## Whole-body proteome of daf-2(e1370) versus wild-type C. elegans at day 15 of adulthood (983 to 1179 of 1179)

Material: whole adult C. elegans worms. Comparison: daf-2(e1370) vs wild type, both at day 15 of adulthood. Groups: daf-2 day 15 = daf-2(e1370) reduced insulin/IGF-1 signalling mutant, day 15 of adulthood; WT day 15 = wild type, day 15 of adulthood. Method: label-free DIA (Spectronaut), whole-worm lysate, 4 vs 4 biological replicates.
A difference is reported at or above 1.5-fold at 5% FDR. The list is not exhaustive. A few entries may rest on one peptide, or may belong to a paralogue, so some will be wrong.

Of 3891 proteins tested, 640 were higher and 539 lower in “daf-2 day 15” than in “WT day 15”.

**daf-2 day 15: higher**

| symbol | protein id | name | fold | replicates agreeing |
| --- | --- | --- | --- | --- |
| nnt-1 | Q18031 | Nicotinamide Nucleotide Transhydrogenase | 1.8x | 4/4 |
| CELE_W04C9.2 | Q9TZE0 | MICOS complex subunit MIC13 | 1.8x | 4/4 |
| F54A3.5 | Q9N4K0 | MICOS complex subunit Mic10 | 1.8x | 4/4 |
| CELE_F42A10.5 | Q20310 | Protein CDV3 homolog | 1.8x | 4/4 |
| idhb-1 | Q93353 | Probable isocitrate dehydrogenase [NAD] subunit beta, mitochondrial | 1.8x | 4/4 |
| CD4.3 | O44159 | Small ribosomal subunit protein uS10 domain-containing protein | 1.8x | 4/4 |
| ddp-1 | Q9N408 | Mitochondrial import inner membrane translocase subunit Tim8 | 1.8x | 4/4 |
| gst-7 | P91253 | Probable glutathione S-transferase 7 | 1.8x | 4/4 |
| CELE_R09F10.1 | Q23030 | Papain family cysteine protease | 1.8x | 4/4 |
| cor-1 | Q21624 | Coronin-like protein cor-1 | 1.8x | 4/4 |
| pat-12 | Q95QA6 | Protein pat-12 | 1.8x | 4/4 |
| upb-1 | Q19437 | UreidoPropionase Beta | 1.8x | 4/4 |
| lbp-3 | Q27GU2 | Lipid Binding Protein | 1.8x | 4/4 |
| ccg-1 | Q9NA39 | Conserved Cysteine/Glycine domain protein | 1.8x | 4/4 |
| Y53F4B.39 | Q95Q18 | Beta-lactamase-like protein 2 homolog | 1.8x | 4/4 |
| snr-6 | Q9XTU6 | Probable small nuclear ribonucleoprotein E | 1.8x | 4/4 |
| F56F10.1 | P90893 | Putative serine protease F56F10.1 | 1.8x | 4/4 |
| prdx-6 | Q8MXT1 | PeRoxireDoXin | 1.8x | 4/4 |
| mtss-1 | P34496 | Single-stranded DNA-binding protein, mitochondrial | 1.8x | 4/4 |
| hpo-8 | O17040 | Very-long-chain (3R)-3-hydroxyacyl-CoA dehydratase hpo-8 | 1.8x | 4/4 |
| gpx-2 | O62327 | Glutathione peroxidase 2 | 1.8x | 4/4 |
| CELE_F37C4.6 | O61196 | Pyridine nucleotide-disulfide oxidoreductase domain-containing protein 2 | 1.7x | 4/4 |
| CELE_T08H10.1 | Q22352 | NADP-dependent oxidoreductase domain-containing protein | 1.7x | 4/4 |
| mrpl-24 | P91353 | Large ribosomal subunit protein uL24m | 1.7x | 4/4 |
| clik-1 | Q23050 | CaLponIn-liKe proteins | 1.7x | 4/4 |
| CELE_M28.10 | Q8I116 | Flo11 domain-containing protein | 1.7x | 4/4 |
| rplp-1 | P91913 | Large ribosomal subunit protein P1 | 1.7x | 4/4 |
| CELE_T23F11.6 | Q7YWS5 | Domain of unknown function DB domain-containing protein | 1.7x | 4/4 |
| grd-5 | O16462 | GRounDhog (Hedgehog-like family) | 1.7x | 4/4 |
| csc-1 | O45952 | Chromosome segregation and cytokinesis defective protein 1 | 1.7x | 4/4 |
| CELE_K07A1.10 | P90915 | Large ribosomal subunit protein mL64 | 1.7x | 4/4 |
| rps-30 | Q18231 | 40S ribosomal protein S30 | 1.7x | 4/4 |
| CELE_ZK1321.4 | G5EFP2 | PDZ domain-containing protein | 1.7x | 4/4 |
| cpx-1 | Q9GUM7 | Putative complexin-1 | 1.7x | 4/4 |
| C31C9.2 | O17626 | D-3-phosphoglycerate dehydrogenase | 1.7x | 4/4 |
| dnpp-1 | Q19087 | Aspartyl aminopeptidase | 1.7x | 4/4 |
| CELE_F01D5.1 | Q9XVB1 | ShKT domain-containing protein | 1.7x | 4/4 |
| CELE_F56C9.7 | Q20865 | DUF19 domain-containing protein | 1.7x | 4/4 |
| isy-1 | Q20716 | Protein isy-1 | 1.7x | 4/4 |
| F54D5.7 | Q20772 | Probable glutaryl-CoA dehydrogenase, mitochondrial | 1.7x | 4/4 |
| glod-4 | Q09253 | Glyoxalase 1 | 1.7x | 4/4 |
| lfi-1 | H2L0I3 | Lin-5 (Five) Interacting protein | 1.7x | 4/4 |
| nkat-3 | Q5FC69 | Nematode Kynurenine AminoTransferase | 1.7x | 4/4 |
| F09B12.3 | O62146 | Putative phospholipase B-like 2 | 1.7x | 4/4 |
| CELE_Y37D8A.3 | Q9XWV1 | Abnormal cell migration protein 18-like fibronectin type I domain-containing protein | 1.7x | 4/4 |
| aman-1 | Q20829 | Alpha-mannosidase | 1.7x | 4/4 |
| mccc-2 | P34385 | Probable methylcrotonoyl-CoA carboxylase beta chain, mitochondrial | 1.7x | 4/4 |
| unc-94 | O01479 | Tropomodulin | 1.7x | 4/4 |
| hsp-17 | Q20660 | Heat Shock Protein | 1.7x | 4/4 |
| tin-9.1 | Q17754 | Mitochondrial import inner membrane translocase subunit Tim9 | 1.7x | 4/4 |
| sdz-27 | Q93932 | SKN-1 Dependent Zygotic transcript | 1.7x | 4/4 |
| pqn-22 | V6CLV0 | Prion-like-(Q/N-rich)-domain-bearing protein | 1.7x | 4/4 |
| asp-3 | P55956 | Aspartic protease 3 | 1.7x | 4/4 |
| F27D4.1 | Q93615 | Probable electron transfer flavoprotein subunit alpha, mitochondrial | 1.7x | 4/4 |
| CELE_D1086.8 | Q7YX57 | T20D4.11-like domain-containing protein | 1.7x | 4/4 |
| syp-4 | Q9N5K3 | Synaptonemal complex protein 4 | 1.7x | 4/4 |
| ule-2 | Q067X2 | Uterine Lumin Expressed/locailized | 1.7x | 4/4 |
| mec-7 | P12456 | Tubulin beta-1 chain | 1.7x | 4/4 |
| cox-17 | Q9TZ68 | Cytochrome OXidase assembly protein | 1.7x | 4/4 |
| misc-1 | P90992 | Mitochondrial 2-oxoglutarate/malate carrier protein | 1.7x | 4/4 |
| upp-1 | Q23588 | Uridine and thymidine phosphorylase | 1.7x | 4/4 |
| unc-60 | Q07749 | Actin-depolymerizing factor 2, isoform c | 1.7x | 4/4 |
| CELE_K07C11.3 | Q21267 | NTR domain-containing protein | 1.7x | 4/4 |
| nduo-5 | P24896 | NADH-ubiquinone oxidoreductase chain 5 | 1.7x | 4/4 |
| gst-5 | Q09596 | Probable glutathione S-transferase 5 | 1.7x | 4/4 |
| CELE_T04F3.1 | G5EE32 | Aminotransferase class I/classII large domain-containing protein | 1.7x | 4/4 |
| got-2.2 | Q17994 | Aspartate aminotransferase | 1.7x | 4/4 |
| ZK353.9 | Q95ZI6 | PITH domain-containing protein ZK353.9 | 1.7x | 4/4 |
| cav-1 | Q94051 | Caveolin-1 | 1.7x | 4/4 |
| praf-3 | H2KZJ7 | PRA1 family protein | 1.7x | 4/4 |
| C02B10.4 | O44444 | RRM domain-containing protein | 1.7x | 4/4 |
| CELE_F20G2.2 | Q93545 | DeHydrogenases, Short chain | 1.6x | 4/4 |
| CELE_M02H5.8 | A0A0K3AVS5 | 30S ribosomal protein S15 | 1.6x | 4/4 |
| unc-87 | P37806 | Protein unc-87 | 1.6x | 4/4 |
| ebp-2 | Q9XXA2 | Microtubule End Binding Protein | 1.6x | 4/4 |
| F13E6.1 | P55326 | Uncharacterized protein F13E6.1 | 1.6x | 4/4 |
| dnj-30 | Q95Y44 | DNaJ domain (Prokaryotic heat shock protein) | 1.6x | 4/4 |
| Y51H4A.7 | Q9NAE2 | Probable urocanate hydratase | 1.6x | 4/4 |
| glrx-5 | Q9XTU9 | Glutaredoxin | 1.6x | 4/4 |
| trap-3 | Q95XS1 | TRanslocon-Associated Protein | 1.6x | 4/4 |
| CELE_H34I24.2 | O76672 | CUB domain-containing protein | 1.6x | 4/4 |
| atgp-1 | Q9XVU3 | Amino acid Transporter GlycoProtein subunit | 1.6x | 4/4 |
| ugt-62 | Q21603 | UDP-glucuronosyltransferase | 1.6x | 4/4 |
| nlp-40 | Q9N4D8 | Neuropeptide-like peptides nlp-40 | 1.6x | 4/4 |
| tbh-1 | Q9XTQ6 | Tyramine beta-hydroxylase | 1.6x | 4/4 |
| cpn-3 | O01542 | Calponin-homology (CH) domain-containing protein | 1.6x | 4/4 |
| gcsh-2 | Q20634 | Glycine cleavage system H protein | 1.6x | 4/4 |
| CELE_F13H8.3 | Q19431 | Inosine/uridine-preferring nucleoside hydrolase domain-containing protein | 1.6x | 4/4 |
| CELE_Y69A2AR.28 | Q95XH0 | PEST proteolytic signal-containing nuclear protein | 1.6x | 4/4 |
| snr-7 | Q9N4G9 | Probable small nuclear ribonucleoprotein G | 1.6x | 4/4 |
| allo-1 | Q9U389 | Allophagy receptor allo-1 | 1.6x | 4/4 |
| hmg-1.2 | Q09390 | High mobility group protein 1.2 | 1.6x | 4/4 |
| dnc-2 | Q09248 | Probable dynactin subunit 2 | 1.6x | 4/4 |
| pfd-4 | Q17435 | Probable prefoldin subunit 4 | 1.6x | 4/4 |
| C49C3.4 | Q9XUF9 | EGF-like domain-containing protein | 1.6x | 4/4 |
| hgo-1 | Q9Y041 | Homogentisate 1,2-dioxygenase | 1.6x | 4/4 |
| CELE_D1086.3 | O17725 | T20D4.11-like domain-containing protein | 1.6x | 4/4 |
| tost-1 | Q18490 | Protein tost-1 | 1.6x | 4/4 |
| acbp-3 | Q20507 | Acyl-CoA-binding protein homolog 3 | 1.6x | 4/4 |
| gsr-1 | Q93379 | Glutathione reductase, mitochondrial | 1.6x | 4/4 |
| npa-1 | G5EF32 | Nematode Polyprotein Allergen related | 1.6x | 4/4 |
| Y57G11C.3 | O18229 | Putative 6-phosphogluconolactonase | 1.6x | 4/4 |
| CELE_F46H5.7 | H2L048 | AMPK1_CBM domain-containing protein | 1.6x | 4/4 |
| far-1 | P34382 | Fatty-acid and retinol-binding protein 1 | 1.6x | 4/4 |
| CELE_K02D7.1 | O61217 | Purine nucleoside phosphorylase | 1.6x | 4/4 |
| noah-1 | H2KZ73 | NOmpA Homolog (Drosophila nompA: no mechanoreceptor potential A) | 1.6x | 4/4 |
| kat-1 | Q22100 | Acetyl-CoA acetyltransferase homolog, mitochondrial | 1.6x | 4/4 |
| C16C10.4 | Q09250 | Probable histone deacetylase complex subunit SAP18 | 1.6x | 4/4 |
| dim-1 | Q18066 | Disorganized muscle protein 1 | 1.6x | 4/4 |
| C15H9.9 | Q18032 | Protein sleepless | 1.6x | 4/4 |
| msra-1 | O02089 | Methionine Sulfoxide Reductase A | 1.6x | 4/4 |
| tfg-1 | Q9U1W1 | Protein tfg-1 | 1.6x | 4/4 |
| kin-10 | P28548 | Casein kinase II subunit beta | 1.6x | 4/4 |
| CELE_Y47G6A.22 | Q8MXS8 | DeHydrogenases, Short chain | 1.6x | 4/4 |
| acaa-2 | O45552 | ACetyl-CoA Acyltransferase 2 homolog | 1.6x | 4/4 |
| ttr-42 | A2V8C3 | TransThyretin-Related family domain | 1.6x | 4/4 |
| dhs-3 | A5JYX5 | Protein dhs-3 | 1.6x | 4/4 |
| CELE_T19D12.1 | Q22579 | VWFA domain-containing protein | 1.6x | 4/4 |
| fln-2 | A0A0K3AW96 | FiLamiN (Actin binding protein) homolog | 1.6x | 4/4 |
| CELE_W10C8.5 | O45011 | arginine kinase | 1.6x | 4/4 |
| CELE_T28A11.2 | A5HU97 | T20D4.11-like domain-containing protein | 1.6x | 4/4 |
| snap-29 | P83351 | Soluble NSF attachment protein 29 | 1.6x | 4/4 |
| CELE_R186.3 | Q22013 | ADP-ribosylation factor-related protein 1 | 1.6x | 4/4 |
| Y37D8A.2 | Q9XWV2 | Putative phospholipase B-like 1 | 1.6x | 4/4 |
| D2005.3 | Q93408 | Uncharacterized protein D2005.3 | 1.6x | 4/4 |
| clp-1 | P34308 | Calpain clp-1 | 1.6x | 4/4 |
| clec-87 | Q9XVS3 | C-type lectin domain-containing protein 87 | 1.6x | 4/4 |
| ttr-36 | Q45EK1 | TransThyretin-Related family domain | 1.5x | 4/4 |
| unc-108 | O01577 | Ras-related protein Rab-2 | 1.5x | 4/4 |
| cpr-6 | P43510 | Cathepsin B-like cysteine proteinase 6 | 1.5x | 4/4 |
| lmd-3 | H2L003 | LysM Domain (Peptidoglycan binding) protein | 1.5x | 4/4 |
| pck-2 | O02286 | Phosphoenolypyruvate CarboxyKinase | 1.5x | 4/4 |
| C01A2.4 | O02208 | Charged multivesicular body protein 2b | 1.5x | 4/4 |
| asp-1 | G5EEI4 | Aspartic protease 1 | 1.5x | 4/4 |
| CELE_Y56A3A.7 | Q9U222 | Homeobox protein cut-like | 1.5x | 4/4 |
| baf-1 | Q03565 | Barrier-to-autointegration factor 1 | 1.5x | 4/4 |
| ned-8 | Q93725 | Ubiquitin-like protein NEDD8 | 1.5x | 4/4 |
| pas-7 | Q09583 | Proteasome subunit alpha type-3 | 1.5x | 4/4 |
| mig-6 | O76840 | Papilin | 1.5x | 4/4 |
| sip-1 | Q20363 | Stress-induced protein 1 | 1.5x | 4/4 |
| tppp-1 | P91127 | Tubulin polymerization-promoting protein homolog | 1.5x | 4/4 |
| glrx-3 | H2KZJ5 | Glutaredoxin 3 | 1.5x | 4/4 |
| nuo-4 | Q21233 | NADH dehydrogenase [ubiquinone] 1 alpha subcomplex subunit 10, mitochondrial | 1.5x | 4/4 |
| cyn-1 | P52009 | Peptidyl-prolyl cis-trans isomerase 1 | 1.5x | 4/4 |

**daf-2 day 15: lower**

| gene | protein id | name | fold | replicates agreeing |
| --- | --- | --- | --- | --- |
| ribo-1 | Q9GZH4 | Dolichyl-diphosphooligosaccharide--protein glycosyltransferase subunit 1 | 1.6x | 4/4 |
| rpac-40 | Q9UAY9 | RNA Polymerase I/III (A/C) shared subunit | 1.6x | 4/4 |
| gpx-7 | A8WFK6 | Glutathione peroxidase | 1.6x | 4/4 |
| arx-2 | P53489 | Actin-related protein 2 | 1.6x | 4/4 |
| gld-1 | Q17339 | Female germline-specific tumor suppressor gld-1 | 1.6x | 4/4 |
| mca-2 | Q9TYP9 | Calcium-transporting ATPase | 1.6x | 4/4 |
| CELE_F21D5.1 | Q19680 | Phosphoacetylglucosamine mutase | 1.6x | 4/4 |
| ddx-15 | Q20875 | Pre-mRNA-splicing factor ATP-dependent RNA helicase ddx-15 | 1.6x | 4/4 |
| pas-3 | Q9N599 | Proteasome subunit alpha type-4 | 1.6x | 4/4 |
| gsp-2 | P48727 | Serine/threonine-protein phosphatase PP1-beta | 1.6x | 4/4 |
| atp-2 | P46561 | ATP synthase subunit beta, mitochondrial | 1.6x | 4/4 |
| gop-2 | P46577 | GPN-loop GTPase 1 | 1.6x | 4/4 |
| CELE_F55B11.3 | O17893 | DUF19 domain-containing protein | 1.6x | 4/4 |
| CELE_Y62H9A.4 | Q9XWT4 | DUF4362 domain-containing protein | 1.6x | 4/4 |
| sbds-1 | Q23202 | Ribosome maturation protein SBDS | 1.6x | 4/4 |
| CELE_F27C1.2 | P91284 | Copper transport protein | 1.6x | 4/4 |
| vha-19 | Q9TYW1 | V-type proton ATPase subunit S1 | 1.6x | 4/4 |
| mrpl-15 | Q9BPN6 | Mitochondrial Ribosomal Protein, Large | 1.6x | 4/4 |
| dhrs-4 | G5EGA6 | Dehydrogenase/reductase SDR family member 4 | 1.6x | 4/4 |
| cdk-1 | P34556 | Cyclin-dependent kinase 1 | 1.6x | 4/4 |
| rfc-3 | Q18547 | RFC (DNA replication factor) family | 1.6x | 4/4 |
| npp-6 | P91350 | Nuclear Pore complex Protein | 1.6x | 4/4 |
| mcm-3 | Q9XVR7 | DNA helicase | 1.6x | 4/4 |
| eel-1 | Q9GUP2 | Enhancer of EfL-1 mutant phenotype | 1.6x | 4/4 |
| ifa-3 | Q21065 | Intermediate filament protein ifa-3 | 1.6x | 4/4 |
| iffb-1 | G5EGT7 | Eukaryotic translation initiation factor eIF5B | 1.6x | 4/4 |
| abcf-2 | G5EFG4 | ABC transporter, class F | 1.6x | 4/4 |
| CELE_Y66D12A.9 | Q95PZ7 | Proteasome activator complex subunit 3 | 1.6x | 4/4 |
| wago-1 | Q21770 | Argonaute protein wago-1 | 1.6x | 4/4 |
| vha-13 | Q9XW92 | V-type proton ATPase catalytic subunit A | 1.5x | 4/4 |
| dad-1 | P52872 | Dolichyl-diphosphooligosaccharide--protein glycosyltransferase subunit dad-1 | 1.5x | 4/4 |
| eif-2beta | Q21230 | Eukaryotic translation initiation factor 2 subunit 2 | 1.5x | 4/4 |
| Y54F10AM.8 | Q9BL07 | Putative phospholipase B-like 3 | 1.5x | 4/4 |
| cct-7 | Q9TZS5 | Chaperonin Containing TCP-1 | 1.5x | 4/4 |
| CELE_Y55F3AR.2 | Q9N357 | Thioredoxin domain-containing protein | 1.5x | 4/4 |
| CELE_Y37E3.17 | H2L0N9 | Dimethylglycine dehydrogenase, mitochondrial | 1.5x | 4/4 |
| perm-2 | O44145 | PERMeable eggshell | 1.5x | 4/4 |
| pyk-1 | Q3S1I8 | Pyruvate kinase | 1.5x | 4/4 |
| scav-3 | Q9XTT3 | SCAVenger receptor (CD36 family) related | 1.5x | 4/4 |
| ostd-1 | P91390 | Dolichyl-diphosphooligosaccharide--protein glycosyltransferase subunit 2 | 1.5x | 4/4 |
| imb-3 | Q9N5V3 | IMportin Beta family | 1.5x | 4/4 |
| dohh-1 | Q17949 | Deoxyhypusine hydroxylase | 1.5x | 4/4 |
| CELE_F10E7.5 | Q19302 | Ribosome assembly factor mrt4 | 1.5x | 4/4 |
| asg-1 | P90921 | Probable ATP synthase subunit g 1, mitochondrial | 1.5x | 4/4 |
| R05D3.9/R05D3.10 | P34542 | Uncharacterized protein R05D3.9 | 1.5x | 4/4 |
| dhs-21 | Q21929 | L-xylulose reductase | 1.5x | 4/4 |
| C16A3.4 | Q18037 | C2H2-type domain-containing protein | 1.5x | 4/4 |
| pyc-1 | O17732 | Pyruvate carboxylase 1 | 1.5x | 4/4 |
| inx-5 | Q23027 | Innexin-5 | 1.5x | 4/4 |
| rpl-11.1 | Q94300 | Large ribosomal subunit protein uL5A | 1.5x | 4/4 |
| irg-7 | A0A131MBU3 | Protein irg-7 | 1.5x | 4/4 |
| tps-2 | O45380 | Alpha,alpha-trehalose-phosphate synthase [UDP-forming] 2 | 1.5x | 4/4 |
| rpn-7 | Q20585 | 26S proteasome non-ATPase regulatory subunit 6 | 1.5x | 4/4 |